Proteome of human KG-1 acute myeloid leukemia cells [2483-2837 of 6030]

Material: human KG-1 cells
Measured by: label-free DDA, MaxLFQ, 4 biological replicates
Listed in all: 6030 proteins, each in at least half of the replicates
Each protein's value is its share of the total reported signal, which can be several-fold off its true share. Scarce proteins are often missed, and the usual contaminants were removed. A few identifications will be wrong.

ZNRD2 (Protein ZNRD2) [O60232] [48 ppm]
PAXX (Protein PAXX) [Q9BUH6] [48 ppm]
POGZ (Pogo transposable element with ZNF domain) [Q7Z3K3] [47 ppm]
EXOSC2 (Exosome complex component RRP4) [Q13868] [47 ppm]
MAPRE2 (Microtubule-associated protein RP/EB family member 2) [Q15555] [47 ppm]
NCOR1 (Nuclear receptor corepressor 1) [O75376] [47 ppm]
MRPL17 (Large ribosomal subunit protein bL17m) [Q9NRX2] [47 ppm]
CAMK2G (Calcium/calmodulin-dependent protein kinase type II subunit gamma) [Q13555] [47 ppm]
BPNT2 (Golgi-resident adenosine 3',5'-bisphosphate 3'-phosphatase) [Q9NX62] [47 ppm]
CYFIP2 (Cytoplasmic FMR1-interacting protein 2) [Q96F07] [47 ppm]
BAG5 (BAG family molecular chaperone regulator 5) [Q9UL15] [47 ppm]
USP47 (Ubiquitin carboxyl-terminal hydrolase 47) [Q96K76] [47 ppm]
EFL1 (Elongation factor-like GTPase 1) [Q7Z2Z2] [47 ppm]
CARS2 (Probable cysteine--tRNA ligase, mitochondrial) [Q9HA77] [47 ppm]
DGKZ (Diacylglycerol kinase zeta) [Q13574] [47 ppm]
RDH11 (Retinol dehydrogenase 11) [Q8TC12] [47 ppm]
DERL1 (Derlin-1) [Q9BUN8] [47 ppm]
NDRG3 (Protein NDRG3) [Q9UGV2] [47 ppm]
EHMT1 (Histone-lysine N-methyltransferase EHMT1) [Q9H9B1] [47 ppm]
NELFCD (Negative elongation factor C/D) [Q8IXH7] [47 ppm]
TIMM10 (Mitochondrial import inner membrane translocase subunit Tim10) [P62072] [47 ppm]
KRI1 (Protein KRI1 homolog) [Q8N9T8] [47 ppm]
ALCAM (CD166 antigen) [Q13740] [47 ppm]
NDUFS8 (NADH dehydrogenase [ubiquinone] iron-sulfur protein 8, mitochondrial) [O00217] [47 ppm]
FKBP11 (Peptidyl-prolyl cis-trans isomerase FKBP11) [Q9NYL4] [47 ppm]
PPIH (Peptidyl-prolyl cis-trans isomerase H) [O43447] [47 ppm]
WASHC2A (WASH complex subunit 2A) [Q641Q2] [47 ppm]
POLR1G (DNA-directed RNA polymerase I subunit RPA34) [O15446] [47 ppm]
DPM1 (Dolichol-phosphate mannosyltransferase subunit 1) [O60762] [46 ppm]
MARK2 (Serine/threonine-protein kinase MARK2) [Q7KZI7] [46 ppm]
MGST1 (Microsomal glutathione S-transferase 1) [P10620] [46 ppm]
RIPK2 (Receptor-interacting serine/threonine-protein kinase 2) [O43353] [46 ppm]
HPGDS (Hematopoietic prostaglandin D synthase) [O60760] [46 ppm]
GALE (UDP-glucose 4-epimerase) [Q14376] [46 ppm]
SMAP2 (Stromal membrane-associated protein 2) [Q8WU79] [46 ppm]
USP11 (Ubiquitin carboxyl-terminal hydrolase 11) [P51784] [46 ppm]
PLEKHF2 (Pleckstrin homology domain-containing family F member 2) [Q9H8W4] [46 ppm]
HTT (Huntingtin) [P42858] [46 ppm]
MRPL14 (Large ribosomal subunit protein uL14m) [Q6P1L8] [46 ppm]
WTAP (Pre-mRNA-splicing regulator WTAP) [Q15007] [46 ppm]
PPIL4 (Peptidyl-prolyl cis-trans isomerase-like 4) [Q8WUA2] [46 ppm]
NCF4 (Neutrophil cytosol factor 4) [Q15080] [46 ppm]
MPI (Mannose-6-phosphate isomerase) [P34949] [46 ppm]
SNAP29 (Synaptosomal-associated protein 29) [O95721] [46 ppm]
CUX1 (Homeobox protein cut-like 1) [P39880] [46 ppm]
GLYR1 (Cytokine-like nuclear factor N-PAC) [Q49A26] [46 ppm]
MRPL43 (Large ribosomal subunit protein mL43) [Q8N983] [46 ppm]
ACOT13 (Acyl-coenzyme A thioesterase 13) [Q9NPJ3] [46 ppm]
MRRF (Ribosome-recycling factor, mitochondrial) [Q96E11] [46 ppm]
ATP2A3 (Sarcoplasmic/endoplasmic reticulum calcium ATPase 3) [Q93084] [46 ppm]
FLYWCH2 (FLYWCH family member 2) [Q96CP2] [46 ppm]
CTSA (Lysosomal protective protein) [P10619] [46 ppm]
PPWD1 (Peptidylprolyl isomerase domain and WD repeat-containing protein 1) [Q96BP3] [46 ppm]
TXN2 (Thioredoxin, mitochondrial) [Q99757] [46 ppm]
RBM22 (Pre-mRNA-splicing factor RBM22) [Q9NW64] [46 ppm]
STUB1 (E3 ubiquitin-protein ligase CHIP) [Q9UNE7] [46 ppm]
GPKOW (G-patch domain and KOW motifs-containing protein) [Q92917] [46 ppm]
EML3 (Echinoderm microtubule-associated protein-like 3) [Q32P44] [46 ppm]
ERAP2 (Endoplasmic reticulum aminopeptidase 2) [Q6P179] [46 ppm]
OFD1 (Centriole and centriolar satellite protein OFD1) [O75665] [46 ppm, detected in 3 of 4]
LEO1 (RNA polymerase-associated protein LEO1) [Q8WVC0] [46 ppm]
FTH1 (Ferritin heavy chain) [P02794] [46 ppm]
ILVBL (2-hydroxyacyl-CoA lyase 2) [A1L0T0] [45 ppm]
TRAM1 (Translocating chain-associated membrane protein 1) [Q15629] [45 ppm]
UAP1L1 (UDP-N-acetylhexosamine pyrophosphorylase-like protein 1) [Q3KQV9] [45 ppm]
AKAP8L (A-kinase anchor protein 8-like) [Q9ULX6] [45 ppm]
PHF3 (PHD finger protein 3) [Q92576] [45 ppm]
PLOD3 (Multifunctional procollagen lysine hydroxylase and glycosyltransferase LH3) [O60568] [45 ppm]
WDR33 (pre-mRNA 3' end processing protein WDR33) [Q9C0J8] [45 ppm]
SYNGR2 (Synaptogyrin-2) [O43760] [45 ppm]
LSM14B (Protein LSM14 homolog B) [Q9BX40] [45 ppm]
CHLSN (Protein cholesin) [Q9BRJ6] [45 ppm]
RBM19 (Probable RNA-binding protein 19) [Q9Y4C8] [45 ppm]
PDXK (Pyridoxal kinase) [O00764] [45 ppm]
PRPF38A (Pre-mRNA-splicing factor 38A) [Q8NAV1] [45 ppm]
MRPS25 (Small ribosomal subunit protein mS25) [P82663] [45 ppm]
ZCCHC8 (Zinc finger CCHC domain-containing protein 8) [Q6NZY4] [45 ppm]
UBE4B (Ubiquitin conjugation factor E4 B) [O95155] [45 ppm]
TRIM22 (E3 ubiquitin-protein ligase TRIM22) [Q8IYM9] [45 ppm]
NOP53 (Ribosome biogenesis protein NOP53) [Q9NZM5] [45 ppm]
FTO (Alpha-ketoglutarate-dependent dioxygenase FTO) [Q9C0B1] [45 ppm]
SOAT1 (Sterol O-acyltransferase 1) [P35610] [45 ppm]
SKIC2 (Superkiller complex protein 2) [Q15477] [45 ppm]
ANAPC1 (Anaphase-promoting complex subunit 1) [Q9H1A4] [45 ppm]
OTULIN (Ubiquitin thioesterase otulin) [Q96BN8] [45 ppm]
GPT2 (Alanine aminotransferase 2) [Q8TD30] [45 ppm]
S100B (Protein S100-B) [P04271] [45 ppm]
TSTD1 (Thiosulfate:glutathione sulfurtransferase) [Q8NFU3] [45 ppm]
NDUFA6 (NADH dehydrogenase [ubiquinone] 1 alpha subcomplex subunit 6) [P56556] [45 ppm]
RAB44 (Ras-related protein Rab-44) [Q7Z6P3] [45 ppm]
TTC4 (Tetratricopeptide repeat protein 4) [O95801] [45 ppm]
PC (Pyruvate carboxylase, mitochondrial) [P11498] [45 ppm]
HMGN4 (High mobility group nucleosome-binding domain-containing protein 4) [O00479] [45 ppm]
FHL1 (Four and a half LIM domains protein 1) [Q13642] [45 ppm]
RBM27 (RNA-binding protein 27) [Q9P2N5] [45 ppm]
BIN2 (Bridging integrator 2) [Q9UBW5] [45 ppm]
PTER (N-acetyltaurine hydrolase) [Q96BW5] [44 ppm]
CAMK2D (Calcium/calmodulin-dependent protein kinase type II subunit delta) [Q13557] [44 ppm]
KRAS (GTPase KRas) [P01116] [44 ppm]
FAM91A1 (Protein FAM91A1) [Q658Y4] [44 ppm]
MAIP1 (m-AAA protease-interacting protein 1, mitochondrial) [Q8WWC4] [44 ppm]
LANCL1 (Glutathione S-transferase LANCL1) [O43813] [44 ppm]
CREG1 (Protein CREG1) [O75629] [44 ppm]
KIFBP (KIF-binding protein) [Q96EK5] [44 ppm]
HSPBP1 (Hsp70-binding protein 1) [Q9NZL4] [44 ppm]
SMC5 (Structural maintenance of chromosomes protein 5) [Q8IY18] [44 ppm]
MAP7D3 (MAP7 domain-containing protein 3) [Q8IWC1] [44 ppm]
RHEB (GTP-binding protein Rheb) [Q15382] [44 ppm]
NUDT2 (Bis(5'-nucleosyl)-tetraphosphatase [asymmetrical]) [P50583] [44 ppm]
NIPSNAP3A (Protein NipSnap homolog 3A) [Q9UFN0] [44 ppm]
RBM6 (RNA-binding protein 6) [P78332] [44 ppm]
FDXR (NADPH:adrenodoxin oxidoreductase, mitochondrial) [P22570] [44 ppm]
MRPL47 (Large ribosomal subunit protein uL29m) [Q9HD33] [44 ppm]
USP19 (Ubiquitin carboxyl-terminal hydrolase 19) [O94966] [44 ppm]
DNAJC19 (Mitochondrial import inner membrane translocase subunit TIM14) [Q96DA6] [44 ppm]
ADI1 (Acireductone dioxygenase) [Q9BV57] [44 ppm]
TUBA4A (Tubulin alpha-4A chain) [P68366] [44 ppm]
NDUFA2 (NADH dehydrogenase [ubiquinone] 1 alpha subcomplex subunit 2) [O43678] [44 ppm]
DOCK10 (Dedicator of cytokinesis protein 10) [Q96BY6] [44 ppm]
NRBP1 (Nuclear receptor-binding protein) [Q9UHY1] [44 ppm]
VKORC1L1 (Vitamin K epoxide reductase complex subunit 1-like protein 1) [Q8N0U8] [43 ppm]
TM9SF4 (Transmembrane 9 superfamily member 4) [Q92544] [43 ppm]
COQ8A (Atypical kinase COQ8A, mitochondrial) [Q8NI60] [43 ppm]
TACC1 (Transforming acidic coiled-coil-containing protein 1) [O75410] [43 ppm]
BRI3BP (BRI3-binding protein) [Q8WY22] [43 ppm]
SNUPN (Snurportin-1) [O95149] [43 ppm]
UBE2E1 (Ubiquitin-conjugating enzyme E2 E1) [P51965] [43 ppm]
PARP14 (Protein mono-ADP-ribosyltransferase PARP14) [Q460N5] [43 ppm]
FIP1L1 (Pre-mRNA 3'-end-processing factor FIP1) [Q6UN15] [43 ppm]
ITGA5 (Integrin alpha-5) [P08648] [43 ppm]
EMC8 (ER membrane protein complex subunit 8) [O43402] [43 ppm]
GSK3B (Glycogen synthase kinase-3 beta) [P49841] [43 ppm]
IFI35 (Interferon-induced 35 kDa protein) [P80217] [43 ppm]
TACC3 (Transforming acidic coiled-coil-containing protein 3) [Q9Y6A5] [43 ppm]
DNAJC10 (DnaJ homolog subfamily C member 10) [Q8IXB1] [43 ppm]
RNASEH2C (Ribonuclease H2 subunit C) [Q8TDP1] [43 ppm]
AP3M1 (AP-3 complex subunit mu-1) [Q9Y2T2] [43 ppm]
BRD2 (Bromodomain-containing protein 2) [P25440] [43 ppm]
CD74 (HLA class II histocompatibility antigen gamma chain) [P04233] [43 ppm]
TOMM7 (Mitochondrial import receptor subunit TOM7 homolog) [Q9P0U1] [43 ppm]
ACAP1 (Arf-GAP with coiled-coil, ANK repeat and PH domain-containing protein 1) [Q15027] [43 ppm]
WASF2 (Actin-binding protein WASF2) [Q9Y6W5] [43 ppm]
NUP37 (Nucleoporin Nup37) [Q8NFH4] [43 ppm]
PRAM1 (PML-RARA-regulated adapter molecule 1) [Q96QH2] [43 ppm]
NCOR2 (Nuclear receptor corepressor 2) [Q9Y618] [42 ppm]
RNF2 (E3 ubiquitin-protein ligase RING2) [Q99496] [42 ppm]
LDB1 (LIM domain-binding protein 1) [Q86U70] [42 ppm]
RREB1 (Ras-responsive element-binding protein 1) [Q92766] [42 ppm]
XPO6 (Exportin-6) [Q96QU8] [42 ppm]
PTRH2 (Peptidyl-tRNA hydrolase 2, mitochondrial) [Q9Y3E5] [42 ppm]
IFITM2 (Interferon-induced transmembrane protein 2) [Q01629] [42 ppm]
RNF126 (E3 ubiquitin-protein ligase RNF126) [Q9BV68] [42 ppm]
INPPL1 (Phosphatidylinositol 3,4,5-trisphosphate 5-phosphatase 2) [O15357] [42 ppm]
PTPN23 (Tyrosine-protein phosphatase non-receptor type 23) [Q9H3S7] [42 ppm]
RASSF2 (Ras association domain-containing protein 2) [P50749] [42 ppm]
RPE (Ribulose-phosphate 3-epimerase) [Q96AT9] [42 ppm]
SPCS3 (Signal peptidase complex subunit 3) [P61009] [42 ppm]
FASTKD2 (FAST kinase domain-containing protein 2, mitochondrial) [Q9NYY8] [42 ppm]
MAX (Protein max) [P61244] [42 ppm]
KIF23 (Kinesin-like protein KIF23) [Q02241] [42 ppm]
MRPL11 (Large ribosomal subunit protein uL11m) [Q9Y3B7] [42 ppm]
PREB (Guanine nucleotide-exchange factor SEC12) [Q9HCU5] [42 ppm]
POLA2 (DNA polymerase alpha subunit B) [Q14181] [42 ppm]
ANKRD28 (Serine/threonine-protein phosphatase 6 regulatory ankyrin repeat subunit A) [O15084] [42 ppm]
MLKL (Mixed lineage kinase domain-like protein) [Q8NB16] [42 ppm]
UFD1 (Ubiquitin recognition factor in ER-associated degradation protein 1) [Q92890] [42 ppm]
PSME3IP1 (PSME3-interacting protein) [Q9GZU8] [42 ppm]
QTRT2 (Queuine tRNA-ribosyltransferase accessory subunit 2) [Q9H974] [42 ppm]
RPRD2 (Regulation of nuclear pre-mRNA domain-containing protein 2) [Q5VT52] [42 ppm]
HAUS7 (HAUS augmin-like complex subunit 7) [Q99871] [42 ppm]
ERCC2 (General transcription and DNA repair factor IIH helicase subunit XPD) [P18074] [42 ppm]
SCO2 (Protein SCO2 homolog, mitochondrial) [O43819] [42 ppm]
CD81 (CD81 antigen) [P60033] [42 ppm]
RAB8B (Ras-related protein Rab-8B) [Q92930] [42 ppm]
GINS4 (DNA replication complex GINS protein SLD5) [Q9BRT9] [42 ppm]
PRXL2A (Peroxiredoxin-like 2A) [Q9BRX8] [42 ppm]
PSMF1 (Proteasome inhibitor PI31 subunit) [Q92530] [42 ppm]
TRIP11 (Thyroid receptor-interacting protein 11) [Q15643] [42 ppm]
IWS1 (Protein IWS1 homolog) [Q96ST2] [41 ppm]
ARMC1 (Armadillo repeat-containing protein 1) [Q9NVT9] [41 ppm]
DHX37 (Probable ATP-dependent RNA helicase DHX37) [Q8IY37] [41 ppm]
DOHH (Deoxyhypusine hydroxylase) [Q9BU89] [41 ppm]
GMPPA (Mannose-1-phosphate guanylyltransferase regulatory subunit alpha) [Q96IJ6] [41 ppm]
SPOUT1 (28S rRNA (uridine-N(3))-methyltransferase) [Q5T280] [41 ppm]
SLC27A2 (Long-chain fatty acid transport protein 2) [O14975] [41 ppm]
RTCA (RNA 3'-terminal phosphate cyclase) [O00442] [41 ppm]
ETV6 (Transcription factor ETV6) [P41212] [41 ppm]
BAX (Apoptosis regulator BAX) [Q07812] [41 ppm]
RAD18 (E3 ubiquitin-protein ligase RAD18) [Q9NS91] [41 ppm]
EXOSC9 (Exosome complex component RRP45) [Q06265] [41 ppm]
JAK1 (Tyrosine-protein kinase JAK1) [P23458] [41 ppm]
HIP1R (Huntingtin-interacting protein 1-related protein) [O75146] [41 ppm]
COPS6 (COP9 signalosome complex subunit 6) [Q7L5N1] [41 ppm]
MT-CO3 (Cytochrome c oxidase subunit 3) [P00414] [41 ppm]
CMSS1 (Protein CMSS1) [Q9BQ75] [41 ppm]
NPTN (Neuroplastin) [Q9Y639] [41 ppm]
CDC27 (Cell division cycle protein 27 homolog) [P30260] [41 ppm]
HAGH (Hydroxyacylglutathione hydrolase, mitochondrial) [Q16775] [41 ppm]
CASP1 (Caspase-1) [P29466] [41 ppm]
RRP8 (Ribosomal RNA-processing protein 8) [O43159] [41 ppm]
PLEKHA2 (Pleckstrin homology domain-containing family A member 2) [Q9HB19] [41 ppm]
WIZ (Protein Wiz) [O95785] [41 ppm]
PHIP (PH-interacting protein) [Q8WWQ0] [41 ppm]
ARIH1 (E3 ubiquitin-protein ligase ARIH1) [Q9Y4X5] [41 ppm]
STAG1 (Cohesin subunit SA-1) [Q8WVM7] [41 ppm]
L2HGDH (L-2-hydroxyglutarate dehydrogenase, mitochondrial) [Q9H9P8] [41 ppm]
TOR1AIP2 (Torsin-1A-interacting protein 2) [Q8NFQ8] [41 ppm]
NLE1 (Notchless protein homolog 1) [Q9NVX2] [41 ppm]
TESC (Calcineurin B homologous protein 3) [Q96BS2] [41 ppm]
GYG1 (Glycogenin-1) [P46976] [41 ppm]
MRPL53 (Large ribosomal subunit protein mL53) [Q96EL3] [41 ppm]
POLE (DNA polymerase epsilon catalytic subunit A) [Q07864] [41 ppm]
ICAM1 (Intercellular adhesion molecule 1) [P05362] [41 ppm]
CD53 (Leukocyte surface antigen CD53) [P19397] [41 ppm]
BTAF1 (TATA-binding protein-associated factor 172) [O14981] [41 ppm]
ZC3H13 (Zinc finger CCCH domain-containing protein 13) [Q5T200] [41 ppm]
NDUFB6 (NADH dehydrogenase [ubiquinone] 1 beta subcomplex subunit 6) [O95139] [41 ppm]
MATK (Megakaryocyte-associated tyrosine-protein kinase) [P42679] [41 ppm]
DHX8 (ATP-dependent RNA helicase DHX8) [Q14562] [41 ppm]
ATP6V0D1 (V-type proton ATPase subunit d 1) [P61421] [41 ppm]
MRPL9 (Large ribosomal subunit protein bL9m) [Q9BYD2] [41 ppm]
LAT2 (Linker for activation of T-cells family member 2) [Q9GZY6] [41 ppm]
SNX12 (Sorting nexin-12) [Q9UMY4] [41 ppm]
SSU72 (RNA polymerase II subunit A C-terminal domain phosphatase SSU72) [Q9NP77] [41 ppm]
PIK3R4 (Phosphoinositide 3-kinase regulatory subunit 4) [Q99570] [41 ppm]
NSMAF (Protein FAN) [Q92636] [40 ppm]
PPP2R1B (Serine/threonine-protein phosphatase 2A 65 kDa regulatory subunit A beta isoform) [P30154] [40 ppm]
MCFD2 (Multiple coagulation factor deficiency protein 2) [Q8NI22] [40 ppm]
NDUFS5 (NADH dehydrogenase [ubiquinone] iron-sulfur protein 5) [O43920] [40 ppm]
RABL6 (Rab-like protein 6) [Q3YEC7] [40 ppm]
EHMT2 (Histone-lysine N-methyltransferase EHMT2) [Q96KQ7] [40 ppm]
LSM12 (Protein LSM12) [Q3MHD2] [40 ppm]
ACBD6 (Acyl-CoA-binding domain-containing protein 6) [Q9BR61] [40 ppm]
PRCP (Lysosomal Pro-X carboxypeptidase) [P42785] [40 ppm]
NDUFS4 (NADH dehydrogenase [ubiquinone] iron-sulfur protein 4, mitochondrial) [O43181] [40 ppm]
GPATCH4 (G patch domain-containing protein 4) [Q5T3I0] [40 ppm]
SLC25A20 (Mitochondrial carnitine/acylcarnitine carrier protein) [O43772] [40 ppm]
MRPL3 (Large ribosomal subunit protein uL3m) [P09001] [40 ppm]
RAB4A (Ras-related protein Rab-4A) [P20338] [40 ppm]
CWC15 (Spliceosome-associated protein CWC15 homolog) [Q9P013] [40 ppm]
RPS4Y1 (Small ribosomal subunit protein eS4, Y isoform 1) [P22090] [40 ppm]
FLAD1 (FAD synthase) [Q8NFF5] [40 ppm]
ATOX1 (Copper transport protein ATOX1) [O00244] [40 ppm]
CIAO2B (Cytosolic iron-sulfur assembly component 2B) [Q9Y3D0] [40 ppm]
FADD (FAS-associated death domain protein) [Q13158] [40 ppm]
NARS2 (Asparaginyl-tRNA synthetase) [Q96I59] [40 ppm]
ARHGEF7 (Rho guanine nucleotide exchange factor 7) [Q14155] [40 ppm]
MRPS18B (Small ribosomal subunit protein mS40) [Q9Y676] [40 ppm]
CHD1 (Chromodomain-helicase-DNA-binding protein 1) [O14646] [40 ppm]
PI4KA (Phosphatidylinositol 4-kinase alpha) [P42356] [40 ppm]
SPR (Sepiapterin reductase) [P35270] [40 ppm]
SMYD5 (Protein-lysine N-trimethyltransferase SMYD5) [Q6GMV2] [40 ppm]
NUDT1 (Oxidized purine nucleoside triphosphate hydrolase) [P36639] [40 ppm]
LRCH4 (Leucine-rich repeat and calponin homology domain-containing protein 4) [O75427] [40 ppm]
CD151 (CD151 antigen) [P48509] [40 ppm]
PPP4C (Serine/threonine-protein phosphatase 4 catalytic subunit) [P60510] [40 ppm]
MLH1 (DNA mismatch repair protein Mlh1) [P40692] [40 ppm]
GTF3C2 (General transcription factor 3C polypeptide 2) [Q8WUA4] [40 ppm]
CUL5 (Cullin-5) [Q93034] [40 ppm]
APIP (Methylthioribulose-1-phosphate dehydratase) [Q96GX9] [40 ppm]
SCARB1 (Scavenger receptor class B member 1) [Q8WTV0] [40 ppm]
ARAP1 (Arf-GAP with Rho-GAP domain, ANK repeat and PH domain-containing protein 1) [Q96P48] [40 ppm]
NBAS (NBAS subunit of NRZ tethering complex) [A2RRP1] [40 ppm]
AKAP9 (A-kinase anchor protein 9) [Q99996] [39 ppm]
ARHGAP35 (Rho GTPase-activating protein 35) [Q9NRY4] [39 ppm]
HERC4 (Probable E3 ubiquitin-protein ligase HERC4) [Q5GLZ8] [39 ppm]
SNX27 (Sorting nexin-27) [Q96L92] [39 ppm]
VPS13C (Intermembrane lipid transfer protein VPS13C) [Q709C8] [39 ppm]
AAGAB (Alpha- and gamma-adaptin-binding protein p34) [Q6PD74] [39 ppm]
RPP40 (Ribonuclease P protein subunit p40) [O75818] [39 ppm]
IKZF2 (Zinc finger protein Helios) [Q9UKS7] [39 ppm]
THOC6 (THO complex subunit 6) [Q86W42] [39 ppm]
SRSF4 (Serine/arginine-rich splicing factor 4) [Q08170] [39 ppm]
NDUFC2/NDUFC2-KCTD14 (NADH dehydrogenase [ubiquinone] 1 subunit C2) [O95298] [39 ppm]
MRPL4 (Large ribosomal subunit protein uL4m) [Q9BYD3] [39 ppm]
CNTRL (Centriolin) [Q7Z7A1] [39 ppm]
PRKAG1 (5'-AMP-activated protein kinase subunit gamma-1) [P54619] [39 ppm]
EGLN1 (Egl nine homolog 1) [Q9GZT9] [39 ppm]
RCC1L (RCC1-like G exchanging factor-like protein) [Q96I51] [39 ppm]
TMCO1 (Calcium load-activated calcium channel) [Q9UM00] [39 ppm]
HIRIP3 (HIRA-interacting protein 3) [Q9BW71] [39 ppm]
ADPRS (ADP-ribosylhydrolase ARH3) [Q9NX46] [39 ppm]
SFXN4 (Sideroflexin-4) [Q6P4A7] [39 ppm]
LRCH3 (DISP complex protein LRCH3) [Q96II8] [39 ppm]
CTDSPL2 (CTD small phosphatase-like protein 2) [Q05D32] [39 ppm]
GLMN (Glomulin) [Q92990] [39 ppm]
PGM3 (Phosphoacetylglucosamine mutase) [O95394] [39 ppm]
CMTR1 (Cap-specific mRNA (nucleoside-2'-O-)-methyltransferase 1) [Q8N1G2] [39 ppm]
VIPAS39 (Spermatogenesis-defective protein 39 homolog) [Q9H9C1] [39 ppm]
PIN4 (Peptidyl-prolyl cis-trans isomerase NIMA-interacting 4) [Q9Y237] [39 ppm]
COMMD9 (COMM domain-containing protein 9) [Q9P000] [39 ppm]
DBR1 (Lariat debranching enzyme) [Q9UK59] [39 ppm]
NBN (Nibrin) [O60934] [39 ppm]
SMC6 (Structural maintenance of chromosomes protein 6) [Q96SB8] [39 ppm]
NUP58 (Nucleoporin p58/p45) [Q9BVL2] [39 ppm]
ORC2 (Origin recognition complex subunit 2) [Q13416] [39 ppm]
WASHC4 (WASH complex subunit 4) [Q2M389] [39 ppm]
PPME1 (Protein phosphatase methylesterase 1) [Q9Y570] [39 ppm]
MSTO1 (Protein misato homolog 1) [Q9BUK6] [39 ppm]
CCNT1 (Cyclin-T1) [O60563] [39 ppm]
SLC44A1 (Choline transporter-like protein 1) [Q8WWI5] [39 ppm]
IGBP1 (Immunoglobulin-binding protein 1) [P78318] [38 ppm]
BCKDHA (2-oxoisovalerate dehydrogenase subunit alpha, mitochondrial) [P12694] [38 ppm]
SLC25A19 (Mitochondrial thiamine pyrophosphate carrier) [Q9HC21] [38 ppm]
ALDH16A1 (Aldehyde dehydrogenase family 16 member A1) [Q8IZ83] [38 ppm]
FKBP15 (FK506-binding protein 15) [Q5T1M5] [38 ppm]
ABHD11 (sn-1-specific diacylglycerol lipase ABHD11) [Q8NFV4] [38 ppm]
DHODH (Dihydroorotate dehydrogenase (quinone), mitochondrial) [Q02127] [38 ppm]
INPP5B (Type II inositol 1,4,5-trisphosphate 5-phosphatase) [P32019] [38 ppm]
DUSP23 (Dual specificity protein phosphatase 23) [Q9BVJ7] [38 ppm]
AP2S1 (AP-2 complex subunit sigma) [P53680] [38 ppm]
TOE1 (Target of EGR1 protein 1) [Q96GM8] [38 ppm]
TPMT (Thiopurine S-methyltransferase) [P51580] [38 ppm]
MEPCE (7SK snRNA methylphosphate capping enzyme) [Q7L2J0] [38 ppm]
NAPG (Gamma-soluble NSF attachment protein) [Q99747] [38 ppm]
NUDT19 (Acyl-coenzyme A diphosphatase NUDT19) [A8MXV4] [38 ppm]
BUB1B (Mitotic checkpoint serine/threonine-protein kinase BUB1 beta) [O60566] [38 ppm]
GRN (Progranulin) [P28799] [38 ppm]
CDKN2AIP (CDKN2A-interacting protein) [Q9NXV6] [38 ppm]
LZIC (Protein LZIC) [Q8WZA0] [38 ppm]
ASNS (Asparagine synthetase [glutamine-hydrolyzing]) [P08243] [38 ppm]
NOL8 (Nucleolar protein 8) [Q76FK4] [38 ppm]
CALCOCO2 (Calcium-binding and coiled-coil domain-containing protein 2) [Q13137] [38 ppm]
PTPRCAP (Protein tyrosine phosphatase receptor type C-associated protein) [Q14761] [38 ppm]
NFU1 (NFU1 iron-sulfur cluster scaffold homolog, mitochondrial) [Q9UMS0] [38 ppm]
TRIM56 (E3 ubiquitin-protein ligase TRIM56) [Q9BRZ2] [38 ppm]
CTNND1 (Catenin delta-1) [O60716] [38 ppm]
IRF5 (Interferon regulatory factor 5) [Q13568] [38 ppm]
APOL2 (Apolipoprotein L2) [Q9BQE5] [38 ppm]
CGGBP1 (CGG triplet repeat-binding protein 1) [Q9UFW8] [38 ppm]
MRPS26 (Small ribosomal subunit protein mS26) [Q9BYN8] [38 ppm]
DDX41 (Probable ATP-dependent RNA helicase DDX41) [Q9UJV9] [38 ppm]
BRPF1 (Peregrin) [P55201] [38 ppm]
METTL3 (N(6)-adenosine-methyltransferase catalytic subunit METTL3) [Q86U44] [38 ppm]
CCDC43 (Coiled-coil domain-containing protein 43) [Q96MW1] [38 ppm]
HACL1 (2-hydroxyacyl-CoA lyase 1) [Q9UJ83] [38 ppm]
ANAPC7 (Anaphase-promoting complex subunit 7) [Q9UJX3] [38 ppm]
NDUFB4 (NADH dehydrogenase [ubiquinone] 1 beta subcomplex subunit 4) [O95168] [38 ppm]
ARFGAP1 (ADP-ribosylation factor GTPase-activating protein 1) [Q8N6T3] [38 ppm]
CC2D1A (Coiled-coil and C2 domain-containing protein 1A) [Q6P1N0] [38 ppm]
FAM107B (Protein FAM107B) [Q9H098] [38 ppm]
UBA7 (Ubiquitin-like modifier-activating enzyme 7) [P41226] [38 ppm]
RER1 (Protein RER1) [O15258] [38 ppm]
FLI1 (Friend leukemia integration 1 transcription factor) [Q01543] [38 ppm]
BPTF (Nucleosome-remodeling factor subunit BPTF) [Q12830] [38 ppm]
DDX31 (ATP-dependent DNA helicase DDX31) [Q9H8H2] [37 ppm]
RPRD1A (Regulation of nuclear pre-mRNA domain-containing protein 1A) [Q96P16] [37 ppm]
LAMTOR1 (Ragulator complex protein LAMTOR1) [Q6IAA8] [37 ppm]
DHRS7 (Dehydrogenase/reductase SDR family member 7) [Q9Y394] [37 ppm]
TSG101 (Tumor susceptibility gene 101 protein) [Q99816] [37 ppm]
C19orf53 (Leydig cell tumor 10 kDa protein homolog) [Q9UNZ5] [37 ppm]
ABRAXAS2 (BRISC complex subunit Abraxas 2) [Q15018] [37 ppm]
LSM1 (U6 snRNA-associated Sm-like protein LSm1) [O15116] [37 ppm]
ABR (Active breakpoint cluster region-related protein) [Q12979] [37 ppm]
DAP (Death-associated protein 1) [P51397] [37 ppm]